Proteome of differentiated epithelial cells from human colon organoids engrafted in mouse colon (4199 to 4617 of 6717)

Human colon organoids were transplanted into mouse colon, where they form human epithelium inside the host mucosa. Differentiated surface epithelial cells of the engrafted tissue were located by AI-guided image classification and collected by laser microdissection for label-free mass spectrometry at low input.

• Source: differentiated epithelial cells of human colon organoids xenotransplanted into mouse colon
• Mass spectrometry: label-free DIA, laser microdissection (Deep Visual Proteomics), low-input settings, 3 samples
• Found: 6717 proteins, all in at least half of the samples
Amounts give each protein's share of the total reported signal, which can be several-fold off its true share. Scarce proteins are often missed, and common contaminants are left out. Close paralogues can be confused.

4199. AKAP7 A-kinase anchor protein 7 isoforms alpha and beta  24 ppm
4200. PLEKHG3 Pleckstrin homology domain-containing family G member 3  24 ppm
4201. USP48 Ubiquitin carboxyl-terminal hydrolase 48  24 ppm
4202. TIMM29 Mitochondrial import inner membrane translocase subunit Tim29  24 ppm
4203. SPATA20 Spermatogenesis-associated protein 20  24 ppm
4204. SNX30 Sorting nexin-30  24 ppm
4205. STK25 Serine/threonine-protein kinase 25  24 ppm
4206. CYP20A1 Cytochrome P450 20A1  24 ppm
4207. ZFAND1 AN1-type zinc finger protein 1  24 ppm
4208. INPP5D Phosphatidylinositol 3,4,5-trisphosphate 5-phosphatase 1  24 ppm
4209. PTPN3 Tyrosine-protein phosphatase non-receptor type 3  24 ppm
4210. HSD17B7 3-keto-steroid reductase/17-beta-hydroxysteroid dehydrogenase 7  24 ppm
4211. MMAA Methylmalonic aciduria type A protein, mitochondrial  24 ppm
4212. NOL3 Nucleolar protein 3  24 ppm
4213. CCDC186 Coiled-coil domain-containing protein 186  24 ppm
4214. SZRD1 SUZ RNA-binding domain-containing  24 ppm
4215. EPHA1 Ephrin type-A receptor 1  24 ppm
4216. GTF3C5 General transcription factor 3C polypeptide 5  24 ppm
4217. TRIM47 E3 ubiquitin-protein ligase TRIM47  24 ppm
4218. RBKS Ribokinase  24 ppm
4219. TIMM21 Mitochondrial import inner membrane translocase subunit Tim21  24 ppm
4220. IPO13 Importin-13  24 ppm
4221. CAB39L Calcium-binding protein 39-like  24 ppm
4222. VTI1A Vesicle transport through interaction with t-SNAREs homolog 1A  24 ppm
4223. MGAM2 Probable maltase-glucoamylase 2  24 ppm, seen in 2 of 3
4224. CDH11 Cadherin-11  24 ppm
4225. HEATR5B HEAT repeat-containing protein 5B  24 ppm
4226. PLCG2 1-phosphatidylinositol 4,5-bisphosphate phosphodiesterase gamma-2  24 ppm
4227. SEPTIN1 Septin-1  24 ppm, seen in 2 of 3
4228. CIP2A Protein CIP2A  24 ppm
4229. UTP3 Something about silencing protein 10  24 ppm
4230. RPL39/RPL39P5 Large ribosomal subunit protein eL39  24 ppm
4231. CHI3L1 Chitinase-3-like protein 1  24 ppm, seen in 2 of 3
4232. UBR7 Putative E3 ubiquitin-protein ligase UBR7  24 ppm
4233. PSAT1 Phosphoserine aminotransferase  24 ppm
4234. ABCC1 Multidrug resistance-associated protein 1  24 ppm
4235. PLD3 5'-3' exonuclease PLD3  24 ppm
4236. L1CAM Neural cell adhesion molecule L1  24 ppm, seen in 2 of 3
4237. TRIM3 Tripartite motif-containing protein 3  24 ppm
4238. QNG1 Queuosine 5'-phosphate N-glycosylase/hydrolase  24 ppm
4239. WASHC3 WASH complex subunit 3  24 ppm
4240. STEAP3 Metalloreductase STEAP3  24 ppm
4241. FCSK L-fucose kinase  24 ppm
4242. ARIH1 E3 ubiquitin-protein ligase ARIH1  24 ppm
4243. AMPD3 AMP deaminase 3  24 ppm
4244. METTL15 12S rRNA N(4)-cytidine methyltransferase METTL15  24 ppm
4245. SQLE Squalene monooxygenase  24 ppm
4246. FAM111B Serine protease FAM111B  24 ppm, seen in 2 of 3
4247. MRPL27 Large ribosomal subunit protein bL27m  24 ppm
4248. MOCS2 Molybdopterin synthase catalytic subunit  24 ppm
4249. UBE2J1 Ubiquitin-conjugating enzyme E2 J1  24 ppm
4250. TNRC18 Trinucleotide repeat-containing gene 18 protein  24 ppm
4251. ACSL4 Long-chain-fatty-acid--CoA ligase 4  24 ppm
4252. RAI14 Ankycorbin  24 ppm
4253. CYBC1 Cytochrome b-245 chaperone 1  24 ppm
4254. PEX1 Peroxisomal ATPase PEX1  24 ppm
4255. THG1L Probable tRNA(His) guanylyltransferase  23 ppm
4256. RABEP1 Rab GTPase-binding effector protein 1  23 ppm
4257. APAF1 Apoptotic protease-activating factor 1  23 ppm
4258. NCF4 Neutrophil cytosol factor 4  23 ppm, seen in 2 of 3
4259. WAPL Wings apart-like protein homolog  23 ppm
4260. COPS7B COP9 signalosome complex subunit 7b  23 ppm
4261. ACP5 Tartrate-resistant acid phosphatase type 5  23 ppm
4262. PHKB Phosphorylase b kinase regulatory subunit beta  23 ppm
4263. USP9Y Ubiquitin carboxyl-terminal hydrolase 9Y  23 ppm
4264. STAG1 Cohesin subunit SA-1  23 ppm
4265. POLR2K DNA-directed RNA polymerases I, II, and III subunit RPABC4  23 ppm
4266. RFTN1 Raftlin  23 ppm
4267. DENND10 DENN domain-containing protein 10  23 ppm
4268. MOV10 Helicase MOV-10  23 ppm
4269. RBBP5 Retinoblastoma-binding protein 5  23 ppm
4270. UNC119B Protein unc-119 homolog B  23 ppm
4271. BCL2L14 Apoptosis facilitator Bcl-2-like protein 14  23 ppm
4272. HAPLN1 Hyaluronan and proteoglycan link protein 1  23 ppm, seen in 2 of 3
4273. THUMPD3 tRNA (guanine(6)-N(2))-methyltransferase THUMP3  23 ppm
4274. MPHOSPH6 M-phase phosphoprotein 6  23 ppm
4275. TUBGCP3 Gamma-tubulin complex component 3  23 ppm
4276. LSM14B Protein LSM14 homolog B  23 ppm
4277. RNF126 E3 ubiquitin-protein ligase RNF126  23 ppm
4278. UBR3 E3 ubiquitin-protein ligase UBR3  23 ppm
4279. DTX3L E3 ubiquitin-protein ligase DTX3L  23 ppm
4280. DVL2 Segment polarity protein dishevelled homolog DVL-2  23 ppm
4281. FGD4 FYVE, RhoGEF and PH domain-containing protein 4  23 ppm
4282. NR2F6 Nuclear receptor subfamily 2 group F member 6  23 ppm
4283. EIF4E2 Eukaryotic translation initiation factor 4E type 2  23 ppm
4284. CDC34 Ubiquitin-conjugating enzyme E2 R1  23 ppm
4285. FOCAD Focadhesin  23 ppm
4286. STX10 Syntaxin-10  23 ppm
4287. PFKFB3 6-phosphofructo-2-kinase/fructose-2,6-bisphosphatase 3  23 ppm
4288. TATDN1 Deoxyribonuclease TATDN1  23 ppm
4289. PACS1 Phosphofurin acidic cluster sorting protein 1  23 ppm
4290. NOC2L Nucleolar complex protein 2 homolog  23 ppm
4291. DDX52 Probable ATP-dependent RNA helicase DDX52  23 ppm
4292. BAK1 Bcl-2 homologous antagonist/killer  23 ppm
4293. HMOX1 Heme oxygenase 1  23 ppm
4294. FAM83B Protein FAM83B  23 ppm
4295. CHMP7 Charged multivesicular body protein 7  23 ppm
4296. MDP1 Magnesium-dependent phosphatase 1  23 ppm
4297. PUDP Pseudouridine-5'-phosphatase  23 ppm
4298. PEX3 Peroxisomal biogenesis factor 3  23 ppm
4299. EEF2K Eukaryotic elongation factor 2 kinase  23 ppm
4300. KIF21A Kinesin-like protein KIF21A  23 ppm
4301. RPUSD2 Pseudouridylate synthase RPUSD2  23 ppm
4302. MPP7 MAGUK p55 subfamily member 7  23 ppm
4303. SAP30BP SAP30-binding protein  23 ppm
4304. CYP2C18 Cytochrome P450 2C18  23 ppm
4305. PTPRE Receptor-type tyrosine-protein phosphatase epsilon  23 ppm
4306. GTF3C1 General transcription factor 3C polypeptide 1  23 ppm
4307. C1GALT1 Glycoprotein-N-acetylgalactosamine 3-beta-galactosyltransferase 1  23 ppm
4308. PDSS2 All trans-polyprenyl-diphosphate synthase PDSS2  23 ppm
4309. DIP2A Disco-interacting protein 2 homolog A  23 ppm
4310. TBL3 Transducin beta-like protein 3  23 ppm
4311. NDUFAF1 Complex I intermediate-associated protein 30, mitochondrial  23 ppm
4312. IVNS1ABP Influenza virus NS1A-binding protein  23 ppm
4313. CDK9 Cyclin-dependent kinase 9  23 ppm
4314. GID8 Glucose-induced degradation protein 8 homolog  23 ppm
4315. WTAP Pre-mRNA-splicing regulator WTAP  23 ppm
4316. MCRIP1 Mapk-regulated corepressor-interacting protein 1  23 ppm
4317. CDHR2 Cadherin-related family member 2  23 ppm, seen in 2 of 3
4318. TOMM7 Mitochondrial import receptor subunit TOM7 homolog  23 ppm
4319. KCTD18 BTB/POZ domain-containing protein KCTD18  23 ppm
4320. MATN2 Matrilin-2  23 ppm
4321. CMTR1 Cap-specific mRNA (nucleoside-2'-O-)-methyltransferase 1  23 ppm
4322. RCC1L RCC1-like G exchanging factor-like protein  23 ppm
4323. EMC3 ER membrane protein complex subunit 3  23 ppm
4324. NDE1 Nuclear distribution protein nudE homolog 1  23 ppm
4325. NECTIN3 Nectin-3  23 ppm
4326. SDC4 Syndecan-4  23 ppm
4327. ANK2 Ankyrin-2  23 ppm
4328. DDX56 Probable ATP-dependent RNA helicase DDX56  23 ppm
4329. RPTOR Regulatory-associated protein of mTOR  23 ppm
4330. NME6 Nucleoside diphosphate kinase 6  23 ppm
4331. UAP1L1 UDP-N-acetylhexosamine pyrophosphorylase-like protein 1  23 ppm
4332. BCR Breakpoint cluster region protein  23 ppm
4333. TIMP3 Metalloproteinase inhibitor 3  23 ppm
4334. VRK2 Serine/threonine-protein kinase VRK2  23 ppm
4335. ARHGAP35 Rho GTPase-activating protein 35  23 ppm
4336. TRNT1 CCA tRNA nucleotidyltransferase 1, mitochondrial  23 ppm
4337. POLR2I DNA-directed RNA polymerase II subunit RPB9  23 ppm
4338. TRMT61A tRNA (adenine(58)-N(1))-methyltransferase catalytic subunit TRMT61A  23 ppm
4339. CAPN7 Calpain-7  23 ppm
4340. INPP4B Inositol polyphosphate 4-phosphatase type II  23 ppm
4341. CCDC50 Coiled-coil domain-containing protein 50  23 ppm
4342. SMAD2 Mothers against decapentaplegic homolog 2  23 ppm
4343. ZDHHC3 Palmitoyltransferase ZDHHC3  23 ppm
4344. CDC40 Pre-mRNA-processing factor 17  23 ppm
4345. ATPAF1 ATP synthase mitochondrial F1 complex assembly factor 1  23 ppm
4346. RBM5 RNA-binding protein 5  23 ppm, seen in 2 of 3
4347. TRIP13 Pachytene checkpoint protein 2 homolog  23 ppm
4348. JAK1 Tyrosine-protein kinase JAK1  23 ppm
4349. PLA2G7 Platelet-activating factor acetylhydrolase  23 ppm
4350. METTL26 Methyltransferase-like 26  23 ppm
4351. DERPC Decreased expression in renal and prostate cancer protein  23 ppm
4352. MCMBP Mini-chromosome maintenance complex-binding protein  23 ppm
4353. RNF31 E3 ubiquitin-protein ligase RNF31  23 ppm
4354. ADI1 Acireductone dioxygenase  23 ppm
4355. SLC44A4 Choline transporter-like protein 4  23 ppm
4356. LAMTOR2 Ragulator complex protein LAMTOR2  23 ppm
4357. MAN2B2 Epididymis-specific alpha-mannosidase  23 ppm
4358. CDH3 Cadherin-3  22 ppm
4359. FARS2 Phenylalanine--tRNA ligase, mitochondrial  22 ppm
4360. C8orf82 UPF0598 protein C8orf82  22 ppm
4361. TIGAR Fructose-2,6-bisphosphatase TIGAR  22 ppm
4362. TIMM23 Mitochondrial import inner membrane translocase subunit Tim23  22 ppm
4363. INAVA Innate immunity activator protein  22 ppm, seen in 2 of 3
4364. AGPAT1 1-acyl-sn-glycerol-3-phosphate acyltransferase alpha  22 ppm
4365. SYNJ2 Synaptojanin-2  22 ppm
4366. OSBPL9 Oxysterol-binding protein-related protein 9  22 ppm
4367. FRMD8 FERM domain-containing protein 8  22 ppm
4368. COMMD4 COMM domain-containing protein 4  22 ppm
4369. XRN1 5'-3' exoribonuclease 1  22 ppm
4370. NUFIP2 FMR1-interacting protein NUFIP2  22 ppm
4371. HBS1L HBS1-like protein  22 ppm
4372. GLIPR2 Golgi-associated plant pathogenesis-related protein 1  22 ppm
4373. FMNL3 Formin-like protein 3  22 ppm
4374. ANO6 Anoctamin-6  22 ppm
4375. APIP Methylthioribulose-1-phosphate dehydratase  22 ppm
4376. FNBP4 Formin-binding protein 4  22 ppm
4377. LMAN2L VIP36-like protein  22 ppm
4378. SHPK Sedoheptulokinase  22 ppm
4379. VSIG8 V-set and immunoglobulin domain-containing protein 8  22 ppm, seen in 2 of 3
4380. ANXA9 Annexin A9  22 ppm
4381. CEBPZ CCAAT/enhancer-binding protein zeta  22 ppm
4382. PSEN1 Presenilin-1  22 ppm
4383. THNSL1 Threonine synthase-like 1  22 ppm
4384. PPWD1 Peptidylprolyl isomerase domain and WD repeat-containing protein 1  22 ppm
4385. ATXN2 Ataxin-2  22 ppm
4386. HDAC3 Histone deacetylase 3  22 ppm
4387. KAT8 Histone acetyltransferase KAT8  22 ppm
4388. B3GNT2 N-acetyllactosaminide beta-1,3-N-acetylglucosaminyltransferase 2  22 ppm
4389. SFT2D3 Vesicle transport protein SFT2C  22 ppm
4390. FASTKD2 FAST kinase domain-containing protein 2, mitochondrial  22 ppm
4391. GNA12 Guanine nucleotide-binding protein subunit alpha-12  22 ppm
4392. GYS1 Glycogen [starch] synthase, muscle  22 ppm
4393. RXRB Retinoic acid receptor RXR-beta  22 ppm
4394. SMAP Small acidic protein  22 ppm
4395. SIRPA Tyrosine-protein phosphatase non-receptor type substrate 1  22 ppm
4396. LMTK2 Serine/threonine-protein kinase LMTK2  22 ppm
4397. GATA6 Transcription factor GATA-6  22 ppm
4398. SRBD1 S1 RNA-binding domain-containing protein 1  22 ppm
4399. POLB DNA polymerase beta  22 ppm
4400. TRIR Telomerase RNA component interacting RNase  22 ppm
4401. STRN3 Striatin-3  22 ppm
4402. PISD Phosphatidylserine decarboxylase proenzyme, mitochondrial  22 ppm
4403. IHH Indian hedgehog protein  22 ppm
4404. CFB Complement factor B  22 ppm, seen in 2 of 3
4405. CHD1L Chromodomain-helicase-DNA-binding protein 1-like  22 ppm
4406. FAM83F Protein FAM83F  22 ppm
4407. CNTLN Centlein  22 ppm, seen in 2 of 3
4408. ELOA Elongin-A  22 ppm
4409. CLCC1 Chloride channel CLIC-like protein 1  22 ppm
4410. PRODH Proline dehydrogenase 1, mitochondrial  22 ppm
4411. CXorf38 Uncharacterized protein CXorf38  22 ppm
4412. PXMP2 Peroxisomal membrane protein 2  22 ppm
4413. TERF2IP Telomeric repeat-binding factor 2-interacting protein 1  22 ppm
4414. DMAP1 DNA methyltransferase 1-associated protein 1  22 ppm
4415. TOR1A Torsin-1A  22 ppm
4416. SDCBP Syntenin-1  22 ppm
4417. SLC12A9 Solute carrier family 12 member 9  22 ppm
4418. BORCS6 BLOC-1-related complex subunit 6  22 ppm
4419. TMEM147 BOS complex subunit TMEM147  22 ppm, seen in 2 of 3
4420. DDX24 ATP-dependent RNA helicase DDX24  22 ppm
4421. CES1 Liver carboxylesterase 1  22 ppm
4422. DOCK6 Dedicator of cytokinesis protein 6  22 ppm
4423. MADD MAP kinase-activating death domain protein  22 ppm
4424. HOOK2 Protein Hook homolog 2  22 ppm
4425. PAAF1 Proteasomal ATPase-associated factor 1  22 ppm
4426. ITGB3 Integrin beta-3  22 ppm
4427. VMAC Vimentin-type intermediate filament-associated coiled-coil protein  22 ppm
4428. PITPNM1 Membrane-associated phosphatidylinositol transfer protein 1  22 ppm
4429. MARS2 Methionine--tRNA ligase, mitochondrial  22 ppm
4430. MBOAT1 Membrane-bound glycerophospholipid O-acyltransferase 1  22 ppm
4431. PEX6 Peroxisomal ATPase PEX6  22 ppm
4432. DHX32 Putative pre-mRNA-splicing factor ATP-dependent RNA helicase DHX32  22 ppm
4433. STING1 Stimulator of interferon genes protein  22 ppm
4434. MB Myoglobin  22 ppm
4435. PRUNE1 Exopolyphosphatase PRUNE1  22 ppm
4436. CSTF2T Cleavage stimulation factor subunit 2 tau variant  22 ppm
4437. MREG Melanoregulin  22 ppm, seen in 2 of 3
4438. GPR39 G-protein coupled receptor 39  22 ppm
4439. ACE Angiotensin-converting enzyme  22 ppm
4440. B4GALT5 Beta-1,4-galactosyltransferase 5  22 ppm
4441. SMAD4 Mothers against decapentaplegic homolog 4  22 ppm
4442. SEC14L2 SEC14-like protein 2  22 ppm
4443. CHAF1B Chromatin assembly factor 1 subunit B  22 ppm
4444. RIOX1 Ribosomal oxygenase 1  22 ppm
4445. INTS13 Integrator complex subunit 13  22 ppm
4446. PDZD11 PDZ domain-containing protein 11  22 ppm
4447. ARAP1 Arf-GAP with Rho-GAP domain, ANK repeat and PH domain-containing protein 1  22 ppm
4448. CCDC86 Coiled-coil domain-containing protein 86  22 ppm
4449. EML3 Echinoderm microtubule-associated protein-like 3  22 ppm
4450. PRB3 Basic salivary proline-rich protein 3  22 ppm, seen in 2 of 3
4451. ALDH3B1 Aldehyde dehydrogenase family 3 member B1  22 ppm
4452. AFTPH Aftiphilin  22 ppm
4453. AAK1 AP2-associated protein kinase 1  22 ppm
4454. DUT Deoxyuridine 5'-triphosphate nucleotidohydrolase, mitochondrial  22 ppm
4455. CYBB NADPH oxidase 2  22 ppm
4456. CERT1 Ceramide transfer protein  22 ppm
4457. SELENON Selenoprotein N  22 ppm
4458. TBK1 Serine/threonine-protein kinase TBK1  22 ppm
4459. UBE4B Ubiquitin conjugation factor E4 B  22 ppm
4460. ZPR1 Zinc finger protein ZPR1  21 ppm
4461. HYI Putative hydroxypyruvate isomerase  21 ppm, seen in 2 of 3
4462. SAP130 Histone deacetylase complex subunit SAP130  21 ppm
4463. HPS6 BLOC-2 complex member HPS6  21 ppm
4464. DNAJC1 DnaJ homolog subfamily C member 1  21 ppm
4465. MKRN2 E3 ubiquitin-protein ligase makorin-2  21 ppm
4466. LARP4 La-related protein 4  21 ppm
4467. SLC26A2 Sulfate transporter  21 ppm, seen in 2 of 3
4468. MPG DNA-3-methyladenine glycosylase  21 ppm
4469. SPAG7 Sperm-associated antigen 7  21 ppm
4470. MINDY1 Ubiquitin carboxyl-terminal hydrolase MINDY-1  21 ppm
4471. SSR2 Translocon-associated protein subunit beta  21 ppm
4472. VPS37A Vacuolar protein sorting-associated protein 37A  21 ppm
4473. BLOC1S1 Biogenesis of lysosome-related organelles complex 1 subunit 1  21 ppm
4474. PDZD8 PDZ domain-containing protein 8  21 ppm
4475. RASEF Ras and EF-hand domain-containing protein  21 ppm
4476. ARMH3 Armadillo-like helical domain-containing protein 3  21 ppm
4477. CDC23 Cell division cycle protein 23 homolog  21 ppm
4478. NFATC2IP NFATC2-interacting protein  21 ppm
4479. SPPL2B Signal peptide peptidase-like 2B  21 ppm
4480. ARL5B ADP-ribosylation factor-like protein 5B  21 ppm
4481. NAAA N-acylethanolamine-hydrolyzing acid amidase  21 ppm, seen in 2 of 3
4482. NGEF Ephexin-1  21 ppm
4483. APP Amyloid-beta precursor protein  21 ppm
4484. NFKBIB NF-kappa-B inhibitor beta  21 ppm
4485. COQ8B Atypical kinase COQ8B, mitochondrial  21 ppm
4486. IKBKG NF-kappa-B essential modulator  21 ppm
4487. MBLAC2 Acyl-coenzyme A thioesterase MBLAC2  21 ppm
4488. UBIAD1 UbiA prenyltransferase domain-containing protein 1  21 ppm
4489. DCAF13 DDB1- and CUL4-associated factor 13  21 ppm
4490. GFOD1 Glucose-fructose oxidoreductase domain-containing protein 1  21 ppm
4491. TEX10 Testis-expressed protein 10  21 ppm
4492. RALBP1 RalA-binding protein 1  21 ppm
4493. PCYOX1L Prenylcysteine oxidase 1-like  21 ppm
4494. ATP1A2 Sodium/potassium-transporting ATPase subunit alpha-2  21 ppm
4495. BRD2 Bromodomain-containing protein 2  21 ppm
4496. CHAMP1 Chromosome alignment-maintaining phosphoprotein 1  21 ppm
4497. MRPL16 Large ribosomal subunit protein uL16m  21 ppm
4498. RBM26 RNA-binding protein 26  21 ppm
4499. NENF Neudesin  21 ppm
4500. PLEKHA1 Pleckstrin homology domain-containing family A member 1  21 ppm
4501. PUM3 Pumilio homolog 3  21 ppm
4502. SLC7A5 Large neutral amino acids transporter small subunit 1  21 ppm
4503. TRIO Triple functional domain protein  21 ppm
4504. B3GNT7 UDP-GlcNAc:betaGal beta-1,3-N-acetylglucosaminyltransferase 7  21 ppm, seen in 2 of 3
4505. FXR2 RNA-binding protein FXR2  21 ppm
4506. UQCC2 Ubiquinol-cytochrome c reductase complex assembly factor 2  21 ppm
4507. QPRT Nicotinate-nucleotide pyrophosphorylase [carboxylating]  21 ppm
4508. SNX7 Sorting nexin-7  21 ppm
4509. ARMC8 Armadillo repeat-containing protein 8  21 ppm
4510. ECSIT Evolutionarily conserved signaling intermediate in Toll pathway, mitochondrial  21 ppm
4511. WDR37 WD repeat-containing protein 37  21 ppm
4512. MYO9B Unconventional myosin-IXb  21 ppm
4513. SLC17A5 Sialin  21 ppm
4514. POLR1A DNA-directed RNA polymerase I subunit RPA1  21 ppm
4515. STAB1 Stabilin-1  21 ppm, seen in 2 of 3
4516. LRWD1 Leucine-rich repeat and WD repeat-containing protein 1  21 ppm
4517. EIF1B Eukaryotic translation initiation factor 1b  21 ppm
4518. TRMT6 tRNA (adenine(58)-N(1))-methyltransferase non-catalytic subunit TRM6  21 ppm
4519. SGCE Epsilon-sarcoglycan  21 ppm, seen in 2 of 3
4520. MPEG1 Macrophage-expressed gene 1 protein  21 ppm
4521. VPS50 Syndetin  21 ppm
4522. MAGI1 Membrane-associated guanylate kinase, WW and PDZ domain-containing protein 1  21 ppm
4523. WAS Actin nucleation-promoting factor WAS  21 ppm
4524. FEZ2 Fasciculation and elongation protein zeta-2  21 ppm
4525. TJAP1 Tight junction-associated protein 1  21 ppm
4526. YTHDC2 3'-5' RNA helicase YTHDC2  21 ppm
4527. TLE3 Transducin-like enhancer protein 3  21 ppm
4528. FTO Alpha-ketoglutarate-dependent dioxygenase FTO  21 ppm
4529. TM7SF2 Delta(14)-sterol reductase TM7SF2  21 ppm
4530. PNPLA6 Patatin-like phospholipase domain-containing protein 6  21 ppm
4531. ARHGEF37 Rho guanine nucleotide exchange factor 37  21 ppm
4532. CWC27 Spliceosome-associated protein CWC27 homolog  21 ppm
4533. WFS1 Wolframin  21 ppm
4534. SEC22A Vesicle-trafficking protein SEC22a  21 ppm
4535. SBNO1 Protein strawberry notch homolog 1  21 ppm
4536. TRAPPC13 Trafficking protein particle complex subunit 13  21 ppm
4537. PTPRM Receptor-type tyrosine-protein phosphatase mu  21 ppm, seen in 2 of 3
4538. UBE2A Ubiquitin-conjugating enzyme E2 A  21 ppm, seen in 2 of 3
4539. POGLUT1 Protein O-glucosyltransferase 1  21 ppm
4540. AASDHPPT L-aminoadipate-semialdehyde dehydrogenase-phosphopantetheinyl transferase  21 ppm
4541. GBP1 Guanylate-binding protein 1  21 ppm, seen in 2 of 3
4542. RSBN1 Lysine-specific demethylase 9  21 ppm
4543. FLYWCH2 FLYWCH family member 2  21 ppm
4544. YTHDF2 YTH domain-containing family protein 2  21 ppm
4545. PPP1R37 Protein phosphatase 1 regulatory subunit 37  21 ppm
4546. RRM2B Ribonucleoside-diphosphate reductase subunit M2 B  21 ppm
4547. H6PD GDH/6PGL endoplasmic bifunctional protein  21 ppm
4548. LGALS9C Galectin-9C  21 ppm
4549. RAB4B Ras-related protein Rab-4B  21 ppm
4550. USP19 Ubiquitin carboxyl-terminal hydrolase 19  21 ppm
4551. RAD1 Cell cycle checkpoint protein RAD1  21 ppm
4552. NSRP1 Nuclear speckle splicing regulatory protein 1  21 ppm, seen in 2 of 3
4553. WDR70 WD repeat-containing protein 70  21 ppm
4554. ZFPM1 Zinc finger protein ZFPM1  21 ppm, seen in 2 of 3
4555. PDRG1 p53 and DNA damage-regulated protein 1  21 ppm
4556. DDX60 Probable ATP-dependent RNA helicase DDX60  21 ppm
4557. TMEM209 Transmembrane protein 209  21 ppm
4558. FNDC3A Fibronectin type-III domain-containing protein 3A  21 ppm
4559. UTP14A U3 small nucleolar RNA-associated protein 14 homolog A  21 ppm
4560. EPHB3 Ephrin type-B receptor 3  21 ppm
4561. MRPS11 Small ribosomal subunit protein uS11m  21 ppm
4562. COQ3 Ubiquinone biosynthesis O-methyltransferase, mitochondrial  21 ppm
4563. NEU1 Sialidase-1  21 ppm
4564. GEMIN2 Gem-associated protein 2  21 ppm
4565. CDC27 Cell division cycle protein 27 homolog  20 ppm
4566. KIF16B Kinesin-like protein KIF16B  20 ppm
4567. BABAM1 BRISC and BRCA1-A complex member 1  20 ppm
4568. CDX1 Homeobox protein CDX-1  20 ppm
4569. CDK6 Cyclin-dependent kinase 6  20 ppm
4570. FAM83G Protein FAM83G  20 ppm
4571. INTS6 Integrator complex subunit 6  20 ppm
4572. GTPBP10 GTP-binding protein 10  20 ppm
4573. CYP2J2 Cytochrome P450 2J2  20 ppm
4574. XPO5 Exportin-5  20 ppm
4575. PCF11 Pre-mRNA cleavage complex 2 protein Pcf11  20 ppm
4576. EEF1AKMT4-ECE2 EEF1AKMT4-ECE2 readthrough transcript protein  20 ppm, seen in 2 of 3
4577. DAGLB Diacylglycerol lipase-beta  20 ppm
4578. NCBP3 Nuclear cap-binding protein subunit 3  20 ppm
4579. LGALS8 Galectin-8  20 ppm
4580. DNAJB12 DnaJ homolog subfamily B member 12  20 ppm
4581. SNTB1 Beta-1-syntrophin  20 ppm
4582. RILP Rab-interacting lysosomal protein  20 ppm
4583. PLCG1 1-phosphatidylinositol 4,5-bisphosphate phosphodiesterase gamma-1  20 ppm
4584. ELMO1 Engulfment and cell motility protein 1  20 ppm
4585. YIF1A Protein YIF1A  20 ppm
4586. TGS1 Trimethylguanosine synthase  20 ppm
4587. HAX1 HCLS1-associated protein X-1  20 ppm
4588. TRADD Tumor necrosis factor receptor type 1-associated DEATH domain protein  20 ppm
4589. PIK3AP1 Phosphoinositide 3-kinase adapter protein 1  20 ppm
4590. PELP1 Proline-, glutamic acid- and leucine-rich protein 1  20 ppm
4591. CSRP2 Cysteine and glycine-rich protein 2  20 ppm
4592. DEF6 Differentially expressed in FDCP 6 homolog  20 ppm
4593. SMAD5 Mothers against decapentaplegic homolog 5  20 ppm
4594. EIF1AD Probable RNA-binding protein EIF1AD  20 ppm, seen in 2 of 3
4595. PRIM2 DNA primase large subunit  20 ppm
4596. NFIA Nuclear factor 1 A-type  20 ppm
4597. PDF Peptide deformylase, mitochondrial  20 ppm
4598. GRAMD4 GRAM domain-containing protein 4  20 ppm
4599. RICTOR Rapamycin-insensitive companion of mTOR  20 ppm
4600. MEAF6 Chromatin modification-related protein MEAF6  20 ppm, seen in 2 of 3
4601. MPHOSPH8 M-phase phosphoprotein 8  20 ppm
4602. ITIH5 Inter-alpha-trypsin inhibitor heavy chain H5  20 ppm
4603. TCIRG1 V-type proton ATPase 116 kDa subunit a 3  20 ppm
4604. NOA1 Nitric oxide-associated protein 1  20 ppm
4605. PLXNA2 Plexin-A2  20 ppm
4606. TBC1D8B TBC1 domain family member 8B  20 ppm
4607. CHCHD7 Coiled-coil-helix-coiled-coil-helix domain-containing protein 7  20 ppm, seen in 2 of 3
4608. FIBP Acidic fibroblast growth factor intracellular-binding protein  20 ppm
4609. DUXB Double homeobox protein B  20 ppm, seen in 2 of 3
4610. NFIB Nuclear factor 1 B-type  20 ppm
4611. FAS Tumor necrosis factor receptor superfamily member 6  20 ppm
4612. MT-CO3 Cytochrome c oxidase subunit 3  20 ppm
4613. CDKAL1 Threonylcarbamoyladenosine tRNA methylthiotransferase  20 ppm
4614. CRYAB Alpha-crystallin B chain  20 ppm, seen in 2 of 3
4615. WDR59 GATOR2 complex protein WDR59  20 ppm
4616. AUP1 Lipid droplet-regulating VLDL assembly factor AUP1  20 ppm
4617. EP300 Histone acetyltransferase p300  20 ppm